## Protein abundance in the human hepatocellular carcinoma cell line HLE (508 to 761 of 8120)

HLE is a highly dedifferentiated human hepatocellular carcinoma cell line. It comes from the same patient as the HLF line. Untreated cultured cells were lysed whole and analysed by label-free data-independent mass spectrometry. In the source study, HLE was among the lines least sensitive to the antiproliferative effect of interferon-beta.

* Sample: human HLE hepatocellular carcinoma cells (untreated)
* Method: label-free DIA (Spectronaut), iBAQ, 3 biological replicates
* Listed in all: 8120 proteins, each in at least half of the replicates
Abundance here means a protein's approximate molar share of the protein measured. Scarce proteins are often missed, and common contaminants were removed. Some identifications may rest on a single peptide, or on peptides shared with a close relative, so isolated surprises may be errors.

Gene name	Protein id	Protein	Abundance (%)
SF1	Q15637	Splicing factor 1	0.026
PFDN2	Q9UHV9	Prefoldin subunit 2	0.026
USP14	P54578	Ubiquitin carboxyl-terminal hydrolase 14	0.026
CNN3	Q15417	Calponin-3	0.026
ACTR3	P61158	Actin-related protein 3	0.026
COPZ1	P61923	Coatomer subunit zeta-1	0.026
COX6C	P09669	Cytochrome c oxidase subunit 6C	0.025
SHMT2	P34897	Serine hydroxymethyltransferase, mitochondrial	0.025
EIF3I	Q13347	Eukaryotic translation initiation factor 3 subunit I	0.025
CHP1	Q99653	Calcineurin B homologous protein 1	0.025
HADHA	P40939	Trifunctional enzyme subunit alpha, mitochondrial	0.025
DARS1	P14868	Aspartate--tRNA ligase, cytoplasmic	0.025
CBR1	P16152	Carbonyl reductase [NADPH] 1	0.025
DHX15	O43143	ATP-dependent RNA helicase DHX15	0.025
PGRMC2	O15173	Membrane-associated progesterone receptor component 2	0.025
SKP1	P63208	S-phase kinase-associated protein 1	0.025
MCM3	P25205	DNA replication licensing factor MCM3	0.025
EHD2	Q9NZN4	EH domain-containing protein 2	0.025
HNRNPR	O43390	Heterogeneous nuclear ribonucleoprotein R	0.025
RTN4	Q9NQC3	Reticulon-4	0.024
TYMS	P04818	Thymidylate synthase	0.024
SEPTIN9	Q9UHD8	Septin-9	0.024
TUBB3	Q13509	Tubulin beta-3 chain	0.024
TBCB	Q99426	Tubulin-folding cofactor B	0.024
CDC42	P60953	Cell division control protein 42 homolog	0.024
COX5B	P10606	Cytochrome c oxidase subunit 5B, mitochondrial	0.024
SSR1	P43307	Translocon-associated protein subunit alpha	0.024
RAB2A	P61019	Ras-related protein Rab-2A	0.024
TOMM22	Q9NS69	Mitochondrial import receptor subunit TOM22 homolog	0.024
YARS1	P54577	Tyrosine--tRNA ligase, cytoplasmic	0.024
ADRM1	Q16186	Proteasomal ubiquitin receptor ADRM1	0.024
IL18	Q14116	Interleukin-18	0.024
SLIRP	Q9GZT3	SRA stem-loop-interacting RNA-binding protein, mitochondrial	0.023
NUDT21	O43809	Cleavage and polyadenylation specificity factor subunit 5	0.023
CMPK1	P30085	UMP-CMP kinase	0.023
PFDN1	O60925	Prefoldin subunit 1	0.023
ALDOC	P09972	Fructose-bisphosphate aldolase C	0.023
HMGN3	Q15651	High mobility group nucleosome-binding domain-containing protein 3	0.023
RALY	Q9UKM9	RNA-binding protein Raly	0.023
MYG1	Q9HB07	MYG1 exonuclease	0.023
BUB3	O43684	Mitotic checkpoint protein BUB3	0.023
SSB	P05455	Lupus La protein	0.023
HARS1	P12081	Histidine--tRNA ligase, cytoplasmic	0.023
PDCD6IP	Q8WUM4	Programmed cell death 6-interacting protein	0.023
PSMD2	Q13200	26S proteasome non-ATPase regulatory subunit 2	0.023
GART	P22102	Trifunctional purine biosynthetic protein adenosine-3	0.023
SRSF9	Q13242	Serine/arginine-rich splicing factor 9	0.023
WDR77	Q9BQA1	Methylosome protein WDR77	0.022
LAP3	P28838	Cytosol aminopeptidase	0.022
EIF3C	Q99613	Eukaryotic translation initiation factor 3 subunit C	0.022
HDGF	P51858	Hepatoma-derived growth factor	0.022
PFN2	P35080	Profilin-2	0.022
PSMB3	P49720	Proteasome subunit beta type-3	0.022
UFD1	Q92890	Ubiquitin recognition factor in ER-associated degradation protein 1	0.022
PSMA3	P25788	Proteasome subunit alpha type-3	0.022
ACOT7	O00154	Cytosolic acyl coenzyme A thioester hydrolase	0.022
RAD23B	P54727	UV excision repair protein RAD23 homolog B	0.022
GOT1	P17174	Aspartate aminotransferase, cytoplasmic	0.022
PRPF19	Q9UMS4	Pre-mRNA-processing factor 19	0.022
CUTA	O60888	Protein CutA	0.022
IGF2BP3	O00425	Insulin-like growth factor 2 mRNA-binding protein 3	0.022
TRMT112	Q9UI30	Multifunctional methyltransferase subunit TRM112-like protein	0.022
CALU	O43852	Calumenin	0.022
TPD52L2	O43399	Tumor protein D54	0.022
GLUD1	P00367	Glutamate dehydrogenase 1, mitochondrial	0.022
SNRPA1	P09661	U2 small nuclear ribonucleoprotein A'	0.022
CHORDC1	Q9UHD1	Cysteine and histidine-rich domain-containing protein 1	0.022
CTPS1	P17812	CTP synthase 1	0.021
EMD	P50402	Emerin	0.021
GNPDA1	P46926	Glucosamine-6-phosphate deaminase 1	0.021
ANXA7	P20073	Annexin A7	0.021
BLVRB	P30043	Flavin reductase (NADPH)	0.021
CORO1B	Q9BR76	Coronin-1B	0.021
SSRP1	Q08945	FACT complex subunit SSRP1	0.021
EDF1	O60869	Endothelial differentiation-related factor 1	0.021
DAZAP1	Q96EP5	DAZ-associated protein 1	0.021
PSMB4	P28070	Proteasome subunit beta type-4	0.021
SNRPB	P14678	Small nuclear ribonucleoprotein-associated proteins B and B'	0.021
CDK1	P06493	Cyclin-dependent kinase 1	0.021
DEK	P35659	Protein DEK	0.021
NQO1	P15559	NAD(P)H dehydrogenase [quinone] 1	0.021
IGF2BP1	Q9NZI8	Insulin-like growth factor 2 mRNA-binding protein 1	0.021
DNAJC9	Q8WXX5	DnaJ homolog subfamily C member 9	0.021
SND1	Q7KZF4	Staphylococcal nuclease domain-containing protein 1	0.021
TAGLN	Q01995	Transgelin	0.021
NARS1	O43776	Asparagine--tRNA ligase, cytoplasmic	0.021
PSMB5	P28074	Proteasome subunit beta type-5	0.02
GARS1	P41250	Glycine--tRNA ligase	0.02
H2AC21	Q8IUE6	Histone H2A type 2-B	0.02
AHSA1	O95433	Activator of 90 kDa heat shock protein ATPase homolog 1	0.02
PRPS1	P60891	Ribose-phosphate pyrophosphokinase 1	0.02
CD44	P16070	CD44 antigen	0.02
C1QBP	Q07021	Complement component 1 Q subcomponent-binding protein, mitochondrial	0.02
DTYMK	P23919	Thymidylate kinase	0.02
HSPH1	Q92598	Heat shock protein 105 kDa	0.02
EIF3D	O15371	Eukaryotic translation initiation factor 3 subunit D	0.02
ACAT2	Q9BWD1	Acetyl-CoA acetyltransferase, cytosolic	0.02
CLTA	P09496	Clathrin light chain A	0.02
MCM4	P33991	DNA replication licensing factor MCM4	0.02
AKR1A1	P14550	Aldo-keto reductase family 1 member A1	0.02
DUSP3	P51452	Dual specificity protein phosphatase 3	0.02
PSMD13	Q9UNM6	26S proteasome non-ATPase regulatory subunit 13	0.02
PFDN4	Q9NQP4	Prefoldin subunit 4	0.02
IDH1	O75874	Isocitrate dehydrogenase [NADP] cytoplasmic	0.02
U2AF1	Q01081	Splicing factor U2AF 35 kDa subunit	0.02
FKBP4	Q02790	Peptidyl-prolyl cis-trans isomerase FKBP4	0.02
MYH10	P35580	Myosin-10	0.02
TXNDC12	O95881	Thioredoxin domain-containing protein 12	0.02
TRA2B	P62995	Transformer-2 protein homolog beta	0.02
EIF3H	O15372	Eukaryotic translation initiation factor 3 subunit H	0.02
SNRPA	P09012	U1 small nuclear ribonucleoprotein A	0.019
PUF60	Q9UHX1	Poly(U)-binding-splicing factor PUF60	0.019
EIF3E	P60228	Eukaryotic translation initiation factor 3 subunit E	0.019
CAPN2	P17655	Calpain-2 catalytic subunit	0.019
RALB	P11234	Ras-related protein Ral-B	0.019
PSMD14	O00487	26S proteasome non-ATPase regulatory subunit 14	0.019
MARS1	P56192	Methionine--tRNA ligase, cytoplasmic	0.019
CSRP1	P21291	Cysteine and glycine-rich protein 1	0.019
BLVRA	P53004	Biliverdin reductase A	0.019
PSAT1	Q9Y617	Phosphoserine aminotransferase	0.019
VPS26A	O75436	Vacuolar protein sorting-associated protein 26A	0.019
ETF1	P62495	Eukaryotic peptide chain release factor subunit 1	0.019
FSCN1	Q16658	Fascin	0.019
FBL	P22087	rRNA 2'-O-methyltransferase fibrillarin	0.019
GNB2	P62879	Guanine nucleotide-binding protein G(I)/G(S)/G(T) subunit beta-2	0.019
MRTO4	Q9UKD2	mRNA turnover protein 4 homolog	0.019
VARS1	P26640	Valine--tRNA ligase	0.019
CRYZ	Q08257	Quinone oxidoreductase	0.019
RANGAP1	P46060	Ran GTPase-activating protein 1	0.019
CNPY2	Q9Y2B0	Protein canopy homolog 2	0.019
EIF4A2	Q14240	Eukaryotic initiation factor 4A-II	0.019
SUMO1	P63165	Small ubiquitin-related modifier 1	0.019
ARL6IP5	O75915	PRA1 family protein 3	0.019
BTF3	P20290	Transcription factor BTF3	0.019
RAB6A	P20340	Ras-related protein Rab-6A	0.019
SEPTIN11	Q9NVA2	Septin-11	0.019
MCM2	P49736	DNA replication licensing factor MCM2	0.019
PAFAH1B3	Q15102	Platelet-activating factor acetylhydrolase IB subunit alpha1	0.019
LRPPRC	P42704	Leucine-rich PPR motif-containing protein, mitochondrial	0.018
KARS1	Q15046	Lysine--tRNA ligase	0.018
PSMD3	O43242	26S proteasome non-ATPase regulatory subunit 3	0.018
RSL1D1	O76021	Ribosomal L1 domain-containing protein 1	0.018
PSMD12	O00232	26S proteasome non-ATPase regulatory subunit 12	0.018
RRM2	P31350	Ribonucleoside-diphosphate reductase subunit M2	0.018
PSMD4	P55036	26S proteasome non-ATPase regulatory subunit 4	0.018
TK1	P04183	Thymidine kinase, cytosolic	0.018
TRAP1	Q12931	Heat shock protein 75 kDa, mitochondrial	0.018
MYOF	Q9NZM1	Myoferlin	0.018
BZW1	Q7L1Q6	eIF5-mimic protein 2	0.018
IQGAP1	P46940	Ras GTPase-activating-like protein IQGAP1	0.018
MAGEA4	P43358	Melanoma-associated antigen 4	0.018
EWSR1	Q01844	RNA-binding protein EWS	0.018
ESYT1	Q9BSJ8	Extended synaptotagmin-1	0.018
EIF1AX	P47813	Eukaryotic translation initiation factor 1A, X-chromosomal	0.018
CPSF6	Q16630	Cleavage and polyadenylation specificity factor subunit 6	0.018
OTUB1	Q96FW1	Ubiquitin thioesterase OTUB1	0.018
EMG1	Q92979	Ribosomal RNA small subunit methyltransferase NEP1	0.018
PSMB7	Q99436	Proteasome subunit beta type-7	0.018
MCM6	Q14566	DNA replication licensing factor MCM6	0.018
UQCRC1	P31930	Cytochrome b-c1 complex subunit 1, mitochondrial	0.018
MAGOHB	Q96A72	Protein mago nashi homolog 2	0.018
PMVK	Q15126	Phosphomevalonate kinase	0.018
PDHB	P11177	Pyruvate dehydrogenase E1 component subunit beta, mitochondrial	0.018
PSMD6	Q15008	26S proteasome non-ATPase regulatory subunit 6	0.018
EIF3L	Q9Y262	Eukaryotic translation initiation factor 3 subunit L	0.018
PSME2	Q9UL46	Proteasome activator complex subunit 2	0.018
REEP5	Q00765	Receptor expression-enhancing protein 5	0.018
CFL2	Q9Y281	Cofilin-2	0.018
RBM3	P98179	RNA-binding protein 3	0.018
QDPR	P09417	Dihydropteridine reductase	0.018
SNX12	Q9UMY4	Sorting nexin-12	0.018
OLA1	Q9NTK5	Obg-like ATPase 1	0.018
PPP1CC	P36873	Serine/threonine-protein phosphatase PP1-gamma catalytic subunit	0.018
EFHD2	Q96C19	EF-hand domain-containing protein D2	0.017
PRMT5	O14744	Protein arginine N-methyltransferase 5	0.017
ALDH1A2	O94788	Retinal dehydrogenase 2	0.017
UGDH	O60701	UDP-glucose 6-dehydrogenase	0.017
FARSB	Q9NSD9	Phenylalanine--tRNA ligase beta subunit	0.017
PPIL1	Q9Y3C6	Peptidyl-prolyl cis-trans isomerase-like 1	0.017
MTPN	P58546	Myotrophin	0.017
ARPC5	O15511	Actin-related protein 2/3 complex subunit 5	0.017
LRRC47	Q8N1G4	Leucine-rich repeat-containing protein 47	0.017
SF3B6	Q9Y3B4	Splicing factor 3B subunit 6	0.017
CAND1	Q86VP6	Cullin-associated NEDD8-dissociated protein 1	0.017
USP5	P45974	Ubiquitin carboxyl-terminal hydrolase 5	0.017
GET3	O43681	ATPase GET3	0.017
NOP2	P46087	28S rRNA (cytosine(4447)-C(5))-methyltransferase	0.017
TFRC	P02786	Transferrin receptor protein 1	0.017
SEPTIN7	Q16181	Septin-7	0.017
CYB5R3	P00387	NADH-cytochrome b5 reductase 3	0.017
EIF3K	Q9UBQ5	Eukaryotic translation initiation factor 3 subunit K	0.017
EPRS1	P07814	Bifunctional glutamate/proline--tRNA ligase	0.017
ARF4	P18085	ADP-ribosylation factor 4	0.017
TARDBP	Q13148	TAR DNA-binding protein 43	0.017
PPP1CA	P62136	Serine/threonine-protein phosphatase PP1-alpha catalytic subunit	0.017
TARS1	P26639	Threonine--tRNA ligase 1, cytoplasmic	0.017
IPO7	O95373	Importin-7	0.017
APMAP	Q9HDC9	Adipocyte plasma membrane-associated protein	0.017
EIF1	P41567	Eukaryotic translation initiation factor 1	0.017
PSMD7	P51665	26S proteasome non-ATPase regulatory subunit 7	0.017
PCMT1	P22061	Protein-L-isoaspartate(D-aspartate) O-methyltransferase	0.017
ACTR1A	P61163	Alpha-centractin	0.017
ELOB	Q15370	Elongin-B	0.017
UBA2	Q9UBT2	SUMO-activating enzyme subunit 2	0.017
ANXA4	P09525	Annexin A4	0.017
MAP1LC3A	Q9H492	Microtubule-associated protein 1 light chain 3 alpha	0.017
HYOU1	Q9Y4L1	Hypoxia up-regulated protein 1	0.017
ATP5F1D	P30049	ATP synthase F(1) complex subunit delta, mitochondrial	0.017
NAA15	Q9BXJ9	N-alpha-acetyltransferase 15, NatA auxiliary subunit	0.017
VASP	P50552	Vasodilator-stimulated phosphoprotein	0.017
MAPK1	P28482	Mitogen-activated protein kinase 1	0.017
NAA50	Q9GZZ1	N-alpha-acetyltransferase 50	0.017
LSM6	P62312	U6 snRNA-associated Sm-like protein LSm6	0.017
HNRNPUL2	Q1KMD3	Heterogeneous nuclear ribonucleoprotein U-like protein 2	0.017
AIMP1	Q12904	Aminoacyl tRNA synthase complex-interacting multifunctional protein 1	0.016
SNX2	O60749	Sorting nexin-2	0.016
CTSB	P07858	Cathepsin B	0.016
OCIAD1	Q9NX40	OCIA domain-containing protein 1	0.016
PYGB	P11216	Glycogen phosphorylase, brain form	0.016
OAT	P04181	Ornithine aminotransferase, mitochondrial	0.016
G6PD	P11413	Glucose-6-phosphate 1-dehydrogenase	0.016
HNRNPA0	Q13151	Heterogeneous nuclear ribonucleoprotein A0	0.016
BCAP31	P51572	B-cell receptor-associated protein 31	0.016
CSNK2B	P67870	Casein kinase II subunit beta	0.016
DRG1	Q9Y295	Developmentally-regulated GTP-binding protein 1	0.016
UAP1	Q16222	UDP-N-acetylhexosamine pyrophosphorylase	0.016
RNPS1	Q15287	RNA-binding protein with serine-rich domain 1	0.016
EIF4E	P06730	Eukaryotic translation initiation factor 4E	0.016
ETFA	P13804	Electron transfer flavoprotein subunit alpha, mitochondrial	0.016
G3BP2	Q9UN86	Ras GTPase-activating protein-binding protein 2	0.016
MYO1C	O00159	Unconventional myosin-Ic	0.016
MT-CO2	P00403	Cytochrome c oxidase subunit 2	0.016
PABPN1	Q86U42	Polyadenylate-binding protein 2	0.016
ECHS1	P30084	Enoyl-CoA hydratase, mitochondrial	0.016
TMX1	Q9H3N1	Thioredoxin-related transmembrane protein 1	0.016
PSMF1	Q92530	Proteasome inhibitor PI31 subunit	0.016
SRSF10	O75494	Serine/arginine-rich splicing factor 10	0.016
GLOD4	Q9HC38	Glyoxalase domain-containing protein 4	0.016
DNAJC8	O75937	DnaJ homolog subfamily C member 8	0.016
NASP	P49321	Nuclear autoantigenic sperm protein	0.016
PPM1G	O15355	Protein phosphatase 1G	0.016
PQBP1	O60828	Polyglutamine-binding protein 1	0.016
CARHSP1	Q9Y2V2	Calcium-regulated heat-stable protein 1	0.016
QARS1	P47897	Glutamine--tRNA ligase	0.016
H1-1	Q02539	Histone H1.1	0.016
NOP58	Q9Y2X3	Nucleolar protein 58	0.016
NPM3	O75607	Nucleoplasmin-3	0.016
DAD1	P61803	Dolichyl-diphosphooligosaccharide--protein glycosyltransferase subunit DAD1	0.015
DHFR	P00374	Dihydrofolate reductase	0.015
HDLBP	Q00341	Vigilin	0.015
PFDN6	O15212	Prefoldin subunit 6	0.015
RAB5A	P20339	Ras-related protein Rab-5A	0.015
HSD17B4	P51659	Peroxisomal multifunctional enzyme type 2	0.015
ATP2A2	P16615	Sarcoplasmic/endoplasmic reticulum calcium ATPase 2	0.015